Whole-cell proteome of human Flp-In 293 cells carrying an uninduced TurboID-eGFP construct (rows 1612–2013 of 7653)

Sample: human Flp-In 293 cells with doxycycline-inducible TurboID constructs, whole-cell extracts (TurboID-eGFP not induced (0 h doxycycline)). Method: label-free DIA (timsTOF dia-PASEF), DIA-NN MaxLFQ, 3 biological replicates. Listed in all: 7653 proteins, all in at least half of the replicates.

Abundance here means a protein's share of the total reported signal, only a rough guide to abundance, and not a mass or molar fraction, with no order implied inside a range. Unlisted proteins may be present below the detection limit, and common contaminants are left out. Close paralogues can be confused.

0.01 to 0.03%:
AAR2 (Protein AAR2 homolog); ACO2 (Aconitate hydratase, mitochondrial); ACTN1 (Alpha-actinin-1); ADD2 (Beta-adducin); ADRM1 (Proteasomal ubiquitin receptor ADRM1); AGPS (Alkyldihydroxyacetonephosphate synthase, peroxisomal); AHCTF1 (Protein ELYS); ALDH1B1 (Aldehyde dehydrogenase X, mitochondrial); AMPD2 (AMP deaminase 2); AP3D1 (AP-3 complex subunit delta-1); APEH (Acylamino-acid-releasing enzyme); ARFGAP1 (ADP-ribosylation factor GTPase-activating protein 1); ARL8B (ADP-ribosylation factor-like protein 8B); ARPP19 (cAMP-regulated phosphoprotein 19); ATP5ME (ATP synthase F(0) complex subunit e, mitochondrial); ATP6V1F (V-type proton ATPase subunit F); B2M (Beta-2-microglobulin); BAG3 (BAG family molecular chaperone regulator 3); BICD2 (Protein bicaudal D homolog 2); BLVRB (Flavin reductase (NADPH)); BUD31 (Protein BUD31 homolog); C11orf98 (Uncharacterized protein C11orf98); CAB39 (Calcium-binding protein 39); CAPN2 (Calpain-2 catalytic subunit); CBR3 (Carbonyl reductase [NADPH] 3); CC2D1A (Coiled-coil and C2 domain-containing protein 1A); CCDC47 (PAT complex subunit CCDC47).
CDC16 (Cell division cycle protein 16 homolog); CDC73 (Parafibromin); CDK5 (Cyclin-dependent kinase 5); CHMP2B (Charged multivesicular body protein 2b); CLUH (Clustered mitochondria protein homolog); CNOT9 (CCR4-NOT transcription complex subunit 9); CNP (2',3'-cyclic-nucleotide 3'-phosphodiesterase); COCH (Cochlin); COPS7A (COP9 signalosome complex subunit 7a); COX7C (Cytochrome c oxidase subunit 7C, mitochondrial); CPSF3 (Cleavage and polyadenylation specificity factor subunit 3); CRNKL1 (Crooked neck-like protein 1); CSTF2T (Cleavage stimulation factor subunit 2 tau variant); CTBP2 (C-terminal-binding protein 2); CTNND1 (Catenin delta-1); CTSB (Cathepsin B); CUL4B (Cullin-4B); CYRIB (CYFIP-related Rac1 interactor B); DHX38 (Pre-mRNA-splicing factor ATP-dependent RNA helicase PRP16); DLAT (Dihydrolipoyllysine-residue acetyltransferase component of pyruvate dehydrogenase complex, mitochondrial); DNAJB11 (DnaJ homolog subfamily B member 11); DNTTIP2 (Deoxynucleotidyltransferase terminal-interacting protein 2); DOHH (Deoxyhypusine hydroxylase); DPH5 (Diphthine methyl ester synthase); DPM1 (Dolichol-phosphate mannosyltransferase subunit 1); DPP3 (Dipeptidyl peptidase 3); DTYMK (Thymidylate kinase).
EED (Polycomb protein EED); EFHD2 (EF-hand domain-containing protein D2); EIF2B3 (Translation initiation factor eIF2B subunit gamma); ELP1 (Elongator complex protein 1); ENO2 (Gamma-enolase); EXOC5 (Exocyst complex component 5); FAF1 (FAS-associated factor 1); FAM114A2 (Protein FAM114A2); FAM204A (Protein FAM204A); FANCI (Fanconi anemia group I protein); FECH (Ferrochelatase, mitochondrial); FKBP7 (Peptidyl-prolyl cis-trans isomerase FKBP7); FXR1 (RNA-binding protein FXR1); GATD1 (Glutamine amidotransferase-like class 1 domain-containing protein 1); GCLM (Glutamate--cysteine ligase regulatory subunit); GIGYF2 (GRB10-interacting GYF protein 2); GLUD1 (Glutamate dehydrogenase 1, mitochondrial); GOLGA3 (Golgin subfamily A member 3); GSK3A (Glycogen synthase kinase-3 alpha); GTPBP1 (GTP-binding protein 1); HACL1 (2-hydroxyacyl-CoA lyase 1); HBS1L (HBS1-like protein); HDAC1 (Histone deacetylase 1); HDHD5 (Haloacid dehalogenase-like hydrolase domain-containing 5); HEATR1 (HEAT repeat-containing protein 1); HEXA (Beta-hexosaminidase subunit alpha); HGS (Hepatocyte growth factor-regulated tyrosine kinase substrate).
HK2 (Hexokinase-2); HMCES (Abasic site processing protein HMCES); HSPA14 (Heat shock 70 kDa protein 14); IDH3B (Isocitrate dehydrogenase [NAD] subunit beta, mitochondrial); IRGQ (Immunity-related GTPase family Q protein); IWS1 (Protein IWS1 homolog); JUP (Junction plakoglobin); KLC2 (Kinesin light chain 2); KPNA1 (Importin subunit alpha-5); KRT18 (Keratin, type I cytoskeletal 18); LAMP2 (Lysosome-associated membrane glycoprotein 2); LANCL1 (Glutathione S-transferase LANCL1); LARP4B (La-related protein 4B); LIG1 (DNA ligase 1); LMAN1 (Protein ERGIC-53); LMAN2 (Vesicular integral-membrane protein VIP36); LRPAP1 (Alpha-2-macroglobulin receptor-associated protein); LSM12 (Protein LSM12); LUC7L3 (Luc7-like protein 3); LZTFL1 (Leucine zipper transcription factor-like protein 1); MAPRE2 (Microtubule-associated protein RP/EB family member 2); ME2 (NAD-dependent malic enzyme, mitochondrial); MED17 (Mediator of RNA polymerase II transcription subunit 17); MESD (LRP chaperone MESD); MGA (MAX gene-associated protein); MIEN1 (Migration and invasion enhancer 1); MINDY3 (Ubiquitin carboxyl-terminal hydrolase MINDY-3).
MKRN2 (E3 ubiquitin-protein ligase makorin-2); MLLT11 (Protein AF1q); MPST (3-mercaptopyruvate sulfurtransferase); MRFAP1 (MORF4 family-associated protein 1); MRPL11 (Large ribosomal subunit protein uL11m); MRPL53 (Large ribosomal subunit protein mL53); MSI2 (RNA-binding protein Musashi homolog 2); NCBP1 (Nuclear cap-binding protein subunit 1); NCBP3 (Nuclear cap-binding protein subunit 3); NDUFAF2 (NADH dehydrogenase [ubiquinone] 1 alpha subcomplex assembly factor 2); NDUFS2 (NADH dehydrogenase [ubiquinone] iron-sulfur protein 2, mitochondrial); NDUFS7 (NADH dehydrogenase [ubiquinone] iron-sulfur protein 7, mitochondrial); NDUFS8 (NADH dehydrogenase [ubiquinone] iron-sulfur protein 8, mitochondrial); NIFK (MKI67 FHA domain-interacting nucleolar phosphoprotein); NIP7 (60S ribosome subunit biogenesis protein NIP7 homolog); NIPSNAP1 (Protein NipSnap homolog 1); NOB1 (RNA-binding protein NOB1); NOP16 (Nucleolar protein 16); NUCB2 (Nucleobindin-2); NUFIP2 (FMR1-interacting protein NUFIP2); NUP35 (Nucleoporin NUP35); NUP58 (Nucleoporin p58/p45); NXN (Nucleoredoxin); OCIAD1 (OCIA domain-containing protein 1); OGA (Protein O-GlcNAcase); OSGEP (tRNA N6-adenosine threonylcarbamoyltransferase); PAIP1 (Polyadenylate-binding protein-interacting protein 1).
PAPOLA (Poly(A) polymerase alpha); PCM1 (Pericentriolar material 1 protein); PCYOX1 (Prenylcysteine oxidase 1); PDE12 (2',5'-phosphodiesterase 12); PDS5A (Sister chromatid cohesion protein PDS5 homolog A); PDXDC1 (Pyridoxal-dependent decarboxylase domain-containing protein 1); PELO (Protein pelota homolog); PELP1 (Proline-, glutamic acid- and leucine-rich protein 1); PFKL (ATP-dependent 6-phosphofructokinase, liver type); PGK2 (Phosphoglycerate kinase 2); PGP (Glycerol-3-phosphate phosphatase); PLAA (Phospholipase A-2-activating protein); PLPBP (Pyridoxal phosphate homeostasis protein); PMPCA (Mitochondrial-processing peptidase subunit alpha); PMVK (Phosphomevalonate kinase); POLDIP3 (Polymerase delta-interacting protein 3); POLR1D (DNA-directed RNA polymerases I and III subunit RPAC2); POLR2A (DNA-directed RNA polymerase II subunit RPB1); POLR2H (DNA-directed RNA polymerases I, II, and III subunit RPABC3); POLR2I (DNA-directed RNA polymerase II subunit RPB9); PPAN (Suppressor of SWI4 1 homolog); PPIG (Peptidyl-prolyl cis-trans isomerase G); PPIL2 (RING-type E3 ubiquitin-protein ligase PPIL2); PPIL4 (Peptidyl-prolyl cis-trans isomerase-like 4); PPME1 (Protein phosphatase methylesterase 1); PPP4C (Serine/threonine-protein phosphatase 4 catalytic subunit); PPP6R3 (Serine/threonine-protein phosphatase 6 regulatory subunit 3).
PPT1 (Palmitoyl-protein thioesterase 1); PRPF38B (Pre-mRNA-splicing factor 38B); PSMG1 (Proteasome assembly chaperone 1); PSMG3 (Proteasome assembly chaperone 3); PUM1 (Pumilio homolog 1); PURA (Transcriptional activator protein Pur-alpha); PUS7 (Pseudouridylate synthase 7 homolog); QRICH1 (Transcriptional regulator QRICH1); RAB13 (Ras-related protein Rab-13); RABGGTB (Geranylgeranyl transferase type-2 subunit beta); RAC1 (Ras-related C3 botulinum toxin substrate 1); RAVER1 (Ribonucleoprotein PTB-binding 1); RBM10 (RNA-binding protein 10); RBM25 (RNA-binding protein 25); RELA (Transcription factor p65); REXO2 (Oligoribonuclease, mitochondrial); RHOA (Transforming protein RhoA); RNMT (mRNA cap guanine-N(7) methyltransferase); RPF2 (Ribosome production factor 2 homolog); RPN2 (Dolichyl-diphosphooligosaccharide--protein glycosyltransferase subunit 2); RSF1 (Remodeling and spacing factor 1); SCFD1 (Sec1 family domain-containing protein 1); SEC22B (Vesicle-trafficking protein SEC22b); SF3B4 (Splicing factor 3B subunit 4); SH3GLB1 (Endophilin-B1); SMARCA4 (SWI/SNF-related matrix-associated actin-dependent regulator of chromatin subfamily A member 4); SMARCC2 (SWI/SNF complex subunit SMARCC2).
SNAP23 (Synaptosomal-associated protein 23); SNAP29 (Synaptosomal-associated protein 29); SNX17 (Sorting nexin-17); SNX5 (Sorting nexin-5); SPC24 (Kinetochore protein Spc24); SQSTM1 (Sequestosome-1); STAT1 (Signal transducer and activator of transcription 1-alpha/beta); STXBP3 (Syntaxin-binding protein 3); TAB1 (TGF-beta-activated kinase 1 and MAP3K7-binding protein 1); TASOR (Protein TASOR); TFCP2 (Alpha-globin transcription factor CP2); TFIP11 (Tuftelin-interacting protein 11); THOP1 (Thimet oligopeptidase); THUMPD3 (tRNA (guanine(6)-N(2))-methyltransferase THUMP3); TM7SF3 (Transmembrane 7 superfamily member 3); TMED2 (Transmembrane emp24 domain-containing protein 2); TNFRSF10B (Tumor necrosis factor receptor superfamily member 10B); TNPO2 (Transportin-2); TRMT61A (tRNA (adenine(58)-N(1))-methyltransferase catalytic subunit TRMT61A); TSEN34 (tRNA-splicing endonuclease subunit Sen34); TUBG1 (Tubulin gamma-1 chain); UBA3 (NEDD8-activating enzyme E1 catalytic subunit); UBE2C (Ubiquitin-conjugating enzyme E2 C); UBE2G2 (Ubiquitin-conjugating enzyme E2 G2); UBL4A (Ubiquitin-like protein 4A); UBLCP1 (Ubiquitin-like domain-containing CTD phosphatase 1); UBQLN1 (Ubiquilin-1).
UBR4 (E3 ubiquitin-protein ligase UBR4); UGDH (UDP-glucose 6-dehydrogenase); UGGT1 (UDP-glucose:glycoprotein glucosyltransferase 1); UMPS (Uridine 5'-monophosphate synthase); UNC45A (Protein unc-45 homolog A); UQCC2 (Ubiquinol-cytochrome c reductase complex assembly factor 2); USO1 (General vesicular transport factor p115); UTP14A (U3 small nucleolar RNA-associated protein 14 homolog A); UTP15 (U3 small nucleolar RNA-associated protein 15 homolog); UTP20 (Small subunit processome component 20 homolog); UVRAG (UV radiation resistance-associated gene protein); VAMP3 (Vesicle-associated membrane protein 3); VAMP8 (Vesicle-associated membrane protein 8); VPS25 (Vacuolar protein-sorting-associated protein 25); WDR75 (WD repeat-containing protein 75); WNK1 (Serine/threonine-protein kinase WNK1); XAB2 (Pre-mRNA-splicing factor SYF1); XRCC1 (DNA repair protein XRCC1); ZNF106 (Zinc finger protein 106); ZRANB2 (Zinc finger Ran-binding domain-containing protein 2).

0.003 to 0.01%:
AATF (Protein AATF); ABI1 (Abl interactor 1); AGL (Glycogen debranching enzyme); ARF5 (ADP-ribosylation factor 5); ARHGEF1 (Rho guanine nucleotide exchange factor 1); ASS1 (Argininosuccinate synthase); ATG2B (Autophagy-related protein 2 homolog B); ATOX1 (Copper transport protein ATOX1); ATP5MG (ATP synthase F(0) complex subunit g, mitochondrial); BID (BH3-interacting domain death agonist); BMS1 (Ribosome biogenesis protein BMS1 homolog); BROX (BRO1 domain-containing protein BROX); BTAF1 (TATA-binding protein-associated factor 172); C17orf75 (Protein Njmu-R1); CACHD1 (VWFA and cache domain-containing protein 1); CALD1 (Caldesmon); CDK5RAP3 (CDK5 regulatory subunit-associated protein 3); CENPF (Centromere protein F); CETN2 (Centrin-2); CFDP1 (Craniofacial development protein 1); CHAF1A (Chromatin assembly factor 1 subunit A); CHMP1B (Charged multivesicular body protein 1b); CHMP3 (Charged multivesicular body protein 3); CHMP5 (Charged multivesicular body protein 5).
CHRAC1 (Chromatin accessibility complex protein 1); CLIP1 (CAP-Gly domain-containing linker protein 1); CMAS (N-acylneuraminate cytidylyltransferase); CNN2 (Calponin-2); CNOT3 (CCR4-NOT transcription complex subunit 3); COA7 (Cytochrome c oxidase assembly factor 7); CORO7 (Coronin-7); CRYZ (Quinone oxidoreductase); CRYZL1 (Quinone oxidoreductase-like protein 1); CYFIP1 (Cytoplasmic FMR1-interacting protein 1); DDI2 (Protein DDI1 homolog 2); DDX19B (ATP-dependent RNA helicase DDX19B); DFFA (DNA fragmentation factor subunit alpha); DHX16 (Pre-mRNA-splicing factor ATP-dependent RNA helicase DHX16); DNPH1 (5-hydroxymethyl-dUMP N-hydrolase); DPH1 (2-(3-amino-3-carboxypropyl)histidine synthase subunit 1); DPYSL5 (Dihydropyrimidinase-related protein 5); DR1 (Protein Dr1); DRAP1 (Dr1-associated corepressor); DUSP3 (Dual specificity protein phosphatase 3); DYNLT1 (Dynein light chain Tctex-type 1); ECI2 (Enoyl-CoA delta isomerase 2); EDC3 (Enhancer of mRNA-decapping protein 3); EI24 (Etoposide-induced protein 2.4 homolog).
ELP3 (Elongator complex protein 3); EPN1 (Epsin-1); EXOSC10 (Exosome complex component 10); EXOSC7 (Exosome complex component RRP42); EXOSC8 (Exosome complex component RRP43); FBXO38 (F-box only protein 38); FKBP8 (Peptidyl-prolyl cis-trans isomerase FKBP8); FNTA (Protein farnesyltransferase/geranylgeranyltransferase type-1 subunit alpha); FTO (Alpha-ketoglutarate-dependent dioxygenase FTO); FXR2 (RNA-binding protein FXR2); GAK (Cyclin-G-associated kinase); GEMIN4 (Gem-associated protein 4); GET4 (Golgi to ER traffic protein 4 homolog); GINS3 (DNA replication complex GINS protein PSF3); GMDS (GDP-mannose 4,6 dehydratase); GNG12 (Guanine nucleotide-binding protein G(I)/G(S)/G(O) subunit gamma-12); GNL3L (Guanine nucleotide-binding protein-like 3-like protein); GOLGA7 (Golgin subfamily A member 7); GON7 (EKC/KEOPS complex subunit GON7); GSTM3 (Glutathione S-transferase Mu 3); GTF2H1 (General transcription factor IIH subunit 1); GTF3C3 (General transcription factor 3C polypeptide 3); HIBCH (3-hydroxyisobutyryl-CoA hydrolase, mitochondrial); HSP90AA4P (Putative heat shock protein HSP 90-alpha A4).
HSP90AB4P (Putative heat shock protein HSP 90-beta 4); IMP3 (U3 small nucleolar ribonucleoprotein protein IMP3); IMPA1 (Inositol monophosphatase 1); IPO11 (Importin-11); KCTD5 (BTB/POZ domain-containing protein KCTD5); KNL1 (Outer kinetochore KNL1 complex subunit KNL1); KRR1 (KRR1 small subunit processome component homolog); LGALS3 (Galectin-3); LONP1 (Lon protease homolog, mitochondrial); MBD3 (Methyl-CpG-binding domain protein 3); MCMBP (Mini-chromosome maintenance complex-binding protein); MDC1 (Mediator of DNA damage checkpoint protein 1); MEA1 (Male-enhanced antigen 1); MED16 (Mediator of RNA polymerase II transcription subunit 16); METTL1 (tRNA (guanine-N(7)-)-methyltransferase); MFAP1 (Microfibrillar-associated protein 1); MINPP1 (Multiple inositol polyphosphate phosphatase 1); MRGBP (MRG/MORF4L-binding protein); MRPL19 (Large ribosomal subunit protein bL19m); MRPL24 (Large ribosomal subunit protein uL24m); MTX2 (Metaxin-2); NCOA5 (Nuclear receptor coactivator 5); NELFE (Negative elongation factor E); NEO1 (Neogenin).
NFYC (Nuclear transcription factor Y subunit gamma); NIPSNAP3A (Protein NipSnap homolog 3A); NRBP1 (Nuclear receptor-binding protein); NT5DC2 (5'-nucleotidase domain-containing protein 2); NUBP1 (Cytosolic Fe-S cluster assembly factor NUBP1); NUDCD2 (NudC domain-containing protein 2); NUP188 (Nucleoporin NUP188); NUP85 (Nuclear pore complex protein Nup85); OSBPL11 (Oxysterol-binding protein-related protein 11); OSBPL9 (Oxysterol-binding protein-related protein 9); PAK1IP1 (p21-activated protein kinase-interacting protein 1); PHAX (Phosphorylated adapter RNA export protein); PITPNA (Phosphatidylinositol transfer protein alpha isoform); PLS1 (Plastin-1); PMS1 (PMS1 protein homolog 1); POLE (DNA polymerase epsilon catalytic subunit A); POLR1E (DNA-directed RNA polymerase I subunit RPA49); POLR3F (DNA-directed RNA polymerase III subunit RPC6); PPIE (Peptidyl-prolyl cis-trans isomerase E); PPP3CA (Protein phosphatase 3 catalytic subunit alpha); PPP6C (Serine/threonine-protein phosphatase 6 catalytic subunit); PRKAR2B (cAMP-dependent protein kinase type II-beta regulatory subunit); PRPF38A (Pre-mRNA-splicing factor 38A); PSMG2 (Proteasome assembly chaperone 2).
PSPH (Phosphoserine phosphatase); PTPN1 (Tyrosine-protein phosphatase non-receptor type 1); PUS1 (Pseudouridylate synthase 1 homolog); QTRT1 (Queuine tRNA-ribosyltransferase catalytic subunit 1); RAB11FIP1 (Rab11 family-interacting protein 1); RAB21 (Ras-related protein Rab-21); RAB3GAP2 (Rab3 GTPase-activating protein non-catalytic subunit); RABEP2 (Rab GTPase-binding effector protein 2); RAD23A (UV excision repair protein RAD23 homolog A); RBM34 (RNA-binding protein 34); RFC3 (Replication factor C subunit 3); RIOK1 (Serine/threonine-protein kinase RIO1); RPAP3 (RNA polymerase II-associated protein 3); RTF2 (Replication termination factor 2); S100A13 (Protein S100-A13); SART3 (Spliceosome associated factor 3, U4/U6 recycling protein); SCAMP3 (Secretory carrier-associated membrane protein 3); SCARB1 (Scavenger receptor class B member 1); SCPEP1 (Retinoid-inducible serine carboxypeptidase); SDAD1 (Protein SDA1 homolog); SEC16A (Protein transport protein Sec16A); SELENOF (Selenoprotein F); SETD3 (Actin-histidine N-methyltransferase); SKP2 (S-phase kinase-associated protein 2).
SMARCC1 (SWI/SNF complex subunit SMARCC1); SPAG9 (C-Jun-amino-terminal kinase-interacting protein 4); SYMPK (Symplekin); TFDP1 (Transcription factor Dp-1); TNK2 (Activated CDC42 kinase 1); TP53BP1 (TP53-binding protein 1); TRIM33 (E3 ubiquitin-protein ligase TRIM33); TRMT2A (tRNA (uracil-5-)-methyltransferase homolog A); TRUB1 (Pseudouridylate synthase TRUB1); TSFM (Elongation factor Ts, mitochondrial); TSG101 (Tumor susceptibility gene 101 protein); UBA6 (Ubiquitin-like modifier-activating enzyme 6); UGP2 (UTP--glucose-1-phosphate uridylyltransferase); UQCRB (Cytochrome b-c1 complex subunit 7); USP11 (Ubiquitin carboxyl-terminal hydrolase 11); USP24 (Ubiquitin carboxyl-terminal hydrolase 24); VAMP7 (Vesicle-associated membrane protein 7); WDR6 (tRNA (34-2'-O)-methyltransferase regulator WDR6); WTAP (Pre-mRNA-splicing regulator WTAP); XRN1 (5'-3' exoribonuclease 1); ZW10 (Centromere/kinetochore protein zw10 homolog); ZYX (Zyxin).